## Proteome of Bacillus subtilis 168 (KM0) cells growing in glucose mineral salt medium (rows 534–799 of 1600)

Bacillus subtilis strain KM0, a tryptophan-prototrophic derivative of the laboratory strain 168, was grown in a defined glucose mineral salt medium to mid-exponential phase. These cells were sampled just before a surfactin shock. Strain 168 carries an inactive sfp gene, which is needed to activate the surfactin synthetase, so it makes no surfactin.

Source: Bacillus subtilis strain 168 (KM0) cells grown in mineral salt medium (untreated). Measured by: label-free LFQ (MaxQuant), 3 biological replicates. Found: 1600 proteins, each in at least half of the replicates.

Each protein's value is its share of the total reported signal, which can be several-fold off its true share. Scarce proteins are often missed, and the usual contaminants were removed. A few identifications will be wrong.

* fliG – Flagellar motor switch protein FliG | 0.028%
* tagU – Polyisoprenyl-teichoic acid--peptidoglycan teichoic acid transferase TagU | 0.028%
* secY – Protein translocase subunit SecY | 0.027%
* yhfK – Uncharacterized sugar epimerase YhfK | 0.027%
* mtnU – 2-oxoglutaramate amidase | 0.027%
* yknX – Putative efflux system component YknX | 0.027%
* hemB – Delta-aminolevulinic acid dehydratase | 0.027%
* deoD – Purine nucleoside phosphorylase DeoD-type | 0.027%
* mtnN – 5'-methylthioadenosine/S-adenosylhomocysteine nucleosidase | 0.027%
* deoC – Deoxyribose-phosphate aldolase | 0.027%
* hisH – Imidazole glycerol phosphate synthase subunit HisH | 0.027%
* ywrO – General stress protein 14 | 0.027%
* ygaF – Peroxiredoxin Bcp | 0.027%
* oxdC – Oxalate decarboxylase OxdC | 0.027%
* gabD – Succinate-semialdehyde dehydrogenase [NADP(+)] | 0.027%
* rpoE – DNA-directed RNA polymerase subunit delta | 0.027%
* yxbC – Uncharacterized protein YxbC | 0.026%
* yitK – Nucleotide-binding protein BSU11020 | 0.026%
* ykvY – Putative dipeptidase YkvY | 0.026%
* serB – Phosphoserine phosphatase | 0.026%
* fliF – Flagellar M-ring protein | 0.026%
* ybfA – Putative HTH-type DNA-binding domain-containing acetyltransferase YbfA | 0.026%, seen in 2 of 3
* yqhL – Uncharacterized protein YqhL | 0.026%
* motA – Motility protein A | 0.025%
* ywtE – 5-amino-6-(5-phospho-D-ribitylamino)uracil phosphatase YwtE | 0.025%
* ydgI – Putative NAD(P)H nitroreductase YdgI | 0.025%
* gltT – Proton/sodium-glutamate symport protein | 0.025%
* yxbA – Uncharacterized protein YxbA | 0.025%
* yerC – Uncharacterized protein YerC | 0.025%
* ytcI – Uncharacterized acyl--CoA ligase YtcI | 0.025%
* trpS – Tryptophan--tRNA ligase | 0.025%
* argC – N-acetyl-gamma-glutamyl-phosphate reductase | 0.025%
* yoaD – Putative 2-hydroxyacid dehydrogenase YoaD | 0.025%
* cysH – Adenosine 5'-phosphosulfate reductase 1 | 0.024%
* ylmA – Uncharacterized ABC transporter ATP-binding protein YlmA | 0.024%
* qoxB – Quinol oxidase subunit 1 | 0.024%
* yopQ – SPbeta prophage-derived uncharacterized protein YopQ | 0.024%
* murAB – UDP-N-acetylglucosamine 1-carboxyvinyltransferase 2 | 0.024%
* ymfH – Uncharacterized zinc protease YmfH | 0.024%
* argB – Acetylglutamate kinase | 0.024%
* ylaN – UPF0358 protein YlaN | 0.024%
* gpsB – Cell cycle protein GpsB | 0.023%
* pyrR – Bifunctional protein PyrR | 0.023%
* yqfL – Putative pyruvate, phosphate dikinase regulatory protein | 0.023%
* opuCC – Glycine betaine/carnitine/choline-binding protein OpuCC | 0.023%
* yabR – Uncharacterized protein YabR | 0.023%
* trxB – Thioredoxin reductase | 0.023%
* rbsB – Ribose import binding protein RbsB | 0.023%
* ylxF – FlaA locus 22.9 kDa protein | 0.023%
* tgt – Queuine tRNA-ribosyltransferase | 0.023%
* abh – Putative transition state regulator Abh | 0.022%
* nifS – Putative cysteine desulfurase NifS | 0.022%
* yfkO – Putative NAD(P)H nitroreductase YfkO | 0.022%
* sppA – Putative signal peptide peptidase SppA | 0.022%
* panD – Aspartate 1-decarboxylase | 0.022%
* yjoB – Uncharacterized ATPase YjoB | 0.022%
* yutJ – NADH dehydrogenase-like protein YutJ | 0.022%
* ydbP – Thioredoxin-like protein YdbP | 0.022%
* ssbA – Single-stranded DNA-binding protein A | 0.022%
* yurO – Uncharacterized ABC transporter extracellular-binding protein YurO | 0.022%
* ftsY – Signal recognition particle receptor FtsY | 0.022%
* ycsE – 5-amino-6-(5-phospho-D-ribitylamino)uracil phosphatase YcsE | 0.022%
* rok – Repressor Rok | 0.022%
* ywhD – Uncharacterized protein YwhD | 0.022%
* purN – Phosphoribosylglycinamide formyltransferase | 0.022%
* aroH – Chorismate mutase AroH | 0.022%
* yoaE – Probable oxidoreductase YoaE | 0.021%
* kduI – 4-deoxy-L-threo-5-hexosulose-uronate ketol-isomerase | 0.021%
* topB – DNA topoisomerase 3 | 0.021%
* yqkF – Uncharacterized oxidoreductase YqkF | 0.021%
* rbgA – Ribosome biogenesis GTPase A | 0.021%
* yjoA – Uncharacterized protein YjoA | 0.021%
* ydiS – Type II restriction enzyme BsuMI component YdiS | 0.021%
* spoVS – Stage V sporulation protein S | 0.021%
* bioW – 6-carboxyhexanoate--CoA ligase | 0.021%
* yxeH – Putative phosphatase YxeH | 0.021%
* cheB – Protein-glutamate methylesterase/protein-glutamine glutaminase | 0.021%
* resD – Transcriptional regulatory protein ResD | 0.02%
* metN – Methionine import ATP-binding protein MetN | 0.02%
* yddK – Uncharacterized protein YddK | 0.02%
* gmk – Guanylate kinase | 0.02%
* dxr – 1-deoxy-D-xylulose 5-phosphate reductoisomerase | 0.02%
* ktrC – Ktr system potassium uptake protein C | 0.02%
* pdp – Pyrimidine-nucleoside phosphorylase | 0.02%
* dltD – Protein DltD | 0.02%
* hmoA – Heme-degrading monooxygenase HmoA | 0.02%
* uvrA – UvrABC system protein A | 0.02%
* yfhB – Uncharacterized isomerase YfhB | 0.02%
* sepF – Cell division protein SepF | 0.02%
* lplJ – Lipoate-protein ligase LplJ | 0.02%
* ydcI – Uncharacterized protein YdcI | 0.02%
* appB – Oligopeptide transport system permease protein AppB | 0.02%
* hemE – Uroporphyrinogen decarboxylase | 0.02%
* aimA – Glutamate/serine transporter AimA | 0.019%
* misCA – Membrane protein insertase MisCA | 0.019%
* ytjP – Putative dipeptidase YtjP | 0.019%
* yvcJ – Nucleotide-binding protein YvcJ | 0.019%
* nrdF/yosP – Ribonucleoside-diphosphate reductase subunit beta | 0.019%
* mtnW – 2,3-diketo-5-methylthiopentyl-1-phosphate enolase | 0.019%
* trhO – tRNA uridine(34) hydroxylase | 0.019%
* motB – Motility protein B | 0.019%
* pcrA – ATP-dependent DNA helicase PcrA | 0.019%
* bdbD – Disulfide bond formation protein D | 0.019%
* rapF – Regulatory protein RapF | 0.019%
* rapB – Response regulator aspartate phosphatase B | 0.019%
* flgK – Flagellar hook-associated protein 1 | 0.019%
* rnr – Ribonuclease R | 0.019%
* yvfG – Uncharacterized protein YvfG | 0.019%
* fliM – Flagellar motor switch protein FliM | 0.019%
* glpK – Glycerol kinase | 0.019%
* ytkP – Probable cysteine synthase | 0.019%
* folB – Dihydroneopterin aldolase | 0.019%
* ylmB – N-formyl-4-amino-5-aminomethyl-2-methylpyrimidine deformylase | 0.019%
* glmU – Bifunctional protein GlmU | 0.018%
* nadK2 – NAD kinase 2 | 0.018%
* yfkK – UPF0435 protein YfkK | 0.018%
* yonS – SPbeta prophage-derived uncharacterized lipoprotein YonS | 0.018%
* yhfI – Probable metallo-hydrolase YhfI | 0.018%
* yqeH – Uncharacterized protein YqeH | 0.018%
* phoH – PhoH-like protein | 0.018%
* gabT – Probable 4-aminobutyrate aminotransferase | 0.018%
* queA – S-adenosylmethionine:tRNA ribosyltransferase-isomerase | 0.018%
* dhaS – Putative aldehyde dehydrogenase DhaS | 0.018%
* rqcP – RQC P-site tRNA stabilizing factor | 0.018%
* yktB – UPF0637 protein YktB | 0.017%
* pksS – Polyketide biosynthesis cytochrome P450 PksS | 0.017%
* moeA – Molybdopterin molybdenumtransferase | 0.017%
* disA – DNA integrity scanning protein DisA | 0.017%
* ycgT – Ferredoxin--NADP reductase 1 | 0.017%
* yqxC – Putative rRNA methyltransferase YqxC | 0.017%
* ylbA – Uncharacterized protein YlbA | 0.017%
* guaC – GMP reductase | 0.017%
* ribBA – Riboflavin biosynthesis protein RibBA | 0.017%
* suhB – Inositol-1-monophosphatase | 0.017%
* ggaB – Minor teichoic acid biosynthesis protein GgaB | 0.017%
* coaBC – Coenzyme A biosynthesis bifunctional protein CoaBC | 0.017%
* yugH – Putative aminotransferase YugH | 0.017%
* nfo – Probable endonuclease 4 | 0.016%
* purR – Purine biosynthesis transcriptional repressor PurR | 0.016%
* yqeI – Probable RNA-binding protein YqeI | 0.016%
* clpE – ATP-dependent Clp protease ATP-binding subunit ClpE | 0.016%
* opuAC – Glycine betaine-binding protein OpuAC | 0.016%
* mnmE – tRNA modification GTPase MnmE | 0.016%
* lipM – Octanoyltransferase LipM | 0.016%
* scmP – N-acetylcysteine deacetylase | 0.016%
* cheR – Chemotaxis protein methyltransferase | 0.016%
* sirB – Sirohydrochlorin ferrochelatase | 0.016%
* pyrK – Dihydroorotate dehydrogenase B (NAD(+)), electron transfer subunit | 0.016%
* cutI – Copper-binding protein CutI | 0.016%
* polX – DNA polymerase/3'-5' exonuclease PolX | 0.016%
* yhxA – Uncharacterized aminotransferase YhxA | 0.016%
* ampS – Aminopeptidase AmpS | 0.016%
* cwlS – D-gamma-glutamyl-meso-diaminopimelic acid endopeptidase CwlS | 0.015%
* metAA – Homoserine O-acetyltransferase | 0.015%
* bacD – Alanine--anticapsin ligase | 0.015%
* nudF – ADP-ribose pyrophosphatase | 0.015%
* ywbC – Uncharacterized protein YwbC | 0.015%
* yvrP – Putative efflux system protein YvrP | 0.015%
* acpA – Acyl carrier protein | 0.015%
* yhaH – Uncharacterized membrane protein YhaH | 0.015%
* sdpC – Sporulation delaying protein C | 0.015%
* hisB – Imidazoleglycerol-phosphate dehydratase | 0.015%, seen in 2 of 3
* sigB – RNA polymerase sigma-B factor | 0.015%
* dhbE – 2,3-dihydroxybenzoate-AMP ligase | 0.015%
* adeC – Adenine deaminase | 0.015%
* mutSB – Putative endonuclease MutS2 | 0.015%
* yisK – Oxaloacetate tautomerase YisK | 0.015%
* ppnKA – NAD kinase 1 | 0.015%
* yhaM – 3'-5' exoribonuclease YhaM | 0.015%
* rsbRA – RsbT co-antagonist protein RsbRA | 0.015%
* yacO – Putative TrmH family tRNA/rRNA methyltransferase YacO | 0.015%
* ytoP – Putative aminopeptidase YtoP | 0.015%
* plsC – 1-acyl-sn-glycerol-3-phosphate acyltransferase | 0.015%
* rsmB – Probable ribosomal RNA small subunit methyltransferase B | 0.015%
* acoA – Acetoin:2,6-dichlorophenolindophenol oxidoreductase subunit alpha | 0.015%
* yflT – General stress protein 17M | 0.015%
* yerH – Uncharacterized lipoprotein YerH | 0.014%
* speB – Agmatinase | 0.014%
* licH – Probable 6-phospho-beta-glucosidase | 0.014%
* brxC – Monothiol bacilliredoxin BrxC | 0.014%
* era – GTPase Era | 0.014%
* yfkM – General stress protein 18 | 0.014%
* rnc – Ribonuclease 3 | 0.014%
* pth – Peptidyl-tRNA hydrolase | 0.014%
* iolU – scyllo-inositol 2-dehydrogenase (NADP(+)) IolU | 0.014%
* rsfS – Ribosomal silencing factor RsfS | 0.014%
* yqkB – Uncharacterized protein YqkB | 0.014%
* ansB – Aspartate ammonia-lyase | 0.014%
* yfjR – Uncharacterized oxidoreductase YfjR | 0.014%
* mleA – NAD-dependent malic enzyme 1 | 0.014%
* mtnX – 2-hydroxy-3-keto-5-methylthiopentenyl-1-phosphate phosphatase | 0.014%
* ysnA – dITP/XTP pyrophosphatase | 0.014%
* yxiF – Uncharacterized protein YxiF | 0.014%
* iscS1 – Putative cysteine desulfurase IscS 1 | 0.014%
* yneT – Uncharacterized protein YneT | 0.014%
* bcaP – Branched-chain amino acid permease BcaP | 0.014%
* gpsA – Glycerol-3-phosphate dehydrogenase [NAD(P)+] | 0.014%
* ytxK – Uncharacterized protein YtxK | 0.013%
* hslO – 33 kDa chaperonin | 0.013%
* rsbRB – RsbT co-antagonist protein RsbRB | 0.013%
* yvrD – Uncharacterized oxidoreductase YvrD | 0.013%
* yaaN – Uncharacterized protein YaaN | 0.013%
* bshC – Putative cysteine ligase BshC | 0.013%
* pbpE – Penicillin-binding protein 4* | 0.013%
* rimP – Ribosome maturation factor RimP | 0.013%
* rsbT – Serine/threonine-protein kinase RsbT | 0.013%
* dxs – 1-deoxy-D-xylulose-5-phosphate synthase | 0.013%
* feuA – Iron-uptake system-binding protein | 0.013%
* yfmR – Uncharacterized ABC transporter ATP-binding protein YfmR | 0.013%
* ymfM – Uncharacterized membrane protein YmfM | 0.013%
* ilvE – Branched-chain-amino-acid transaminase 1 | 0.013%
* bacB – H2HPP isomerase | 0.013%
* ctpA – Carboxy-terminal processing protease CtpA | 0.013%
* pbpD – Penicillin-binding protein 4 | 0.013%
* azr – FMN-dependent NADPH-azoreductase | 0.013%
* ligA – DNA ligase | 0.013%
* yxeM – Probable amino-acid-binding protein YxeM | 0.013%
* walR – Transcriptional regulatory protein WalR | 0.013%
* purU – Formyltetrahydrofolate deformylase | 0.013%
* yydG – Putative peptide biosynthesis protein YydG | 0.013%
* yqiS – Probable phosphate butyryltransferase | 0.013%
* glpD – Aerobic glycerol-3-phosphate dehydrogenase | 0.013%
* ytmB – Uncharacterized protein YtmB | 0.013%
* oppB – Oligopeptide transport system permease protein OppB | 0.013%
* ypjQ – Uncharacterized protein YpjQ | 0.013%
* rapC – Regulatory protein RapC | 0.013%
* yknW – Membrane protein YknW | 0.013%
* yutF – 5'-nucleotidase YutF | 0.013%
* spo0A – Stage 0 sporulation protein A | 0.013%
* scmK – N-acetyl-S-(2-succino)cysteine monooxygenase | 0.013%
* buk – Probable butyrate kinase | 0.013%
* ltaS1 – Lipoteichoic acid synthase 1 | 0.013%
* cypB – Bifunctional cytochrome P450/NADPH--P450 reductase 2 | 0.013%
* yoaC – Putative sugar kinase YoaC | 0.012%
* fur – Ferric uptake regulation protein | 0.012%
* yqfO – GTP cyclohydrolase 1 type 2 homolog | 0.012%
* fliL – Flagellar protein FliL | 0.012%
* rasP – Regulator of sigma-W protease RasP | 0.012%
* gntZ – 6-phosphogluconate dehydrogenase, NAD(+)-dependent, decarboxylating | 0.012%
* tcyA – L-cystine-binding protein TcyA | 0.012%
* bdr – Bacilliredoxin reductase Bdr | 0.012%
* phoP – Alkaline phosphatase synthesis transcriptional regulatory protein PhoP | 0.012%
* sinR – HTH-type transcriptional regulator SinR | 0.012%
* yhcX – Probable hydrolase YhcX | 0.012%
* rpe – Ribulose-phosphate 3-epimerase | 0.012%
* ymxG – Uncharacterized zinc protease YmxG | 0.012%
* mtnB – Methylthioribulose-1-phosphate dehydratase | 0.012%
* mtaB – Threonylcarbamoyladenosine tRNA methylthiotransferase MtaB | 0.012%
* yqhS – 3-dehydroquinate dehydratase | 0.012%
* carA – Carbamoyl phosphate synthase arginine-specific small chain | 0.012%
* yozO – Uncharacterized protein YozO | 0.012%
* phoE – Uncharacterized phosphatase PhoE | 0.012%
* tlpB – Methyl-accepting chemotaxis protein TlpB | 0.012%
* yaaT – Stage 0 sporulation protein YaaT | 0.012%
* hmoB – Heme-degrading monooxygenase HmoB | 0.012%
* yhdN – Aldo-keto reductase YhdN | 0.012%
* yvrC – Uncharacterized ABC transporter substrate-binding lipoprotein YvrC | 0.011%
* yhdL – Probable anti-sigma-M factor YhdL | 0.011%
* pnbA – Para-nitrobenzyl esterase | 0.011%
* yjcH – Uncharacterized protein YjcH | 0.011%
* ykrA – Putative phosphatase YkrA | 0.011%
* acoC – Dihydrolipoyllysine-residue acetyltransferase component of acetoin cleaving system | 0.011%
* tagT – Polyisoprenyl-teichoic acid--peptidoglycan teichoic acid transferase TagT | 0.011%
* ypuA – Uncharacterized protein YpuA | 0.011%
* yopR – SPbeta prophage-derived uncharacterized protein YopR | 0.011%
* lexA – LexA repressor | 0.011%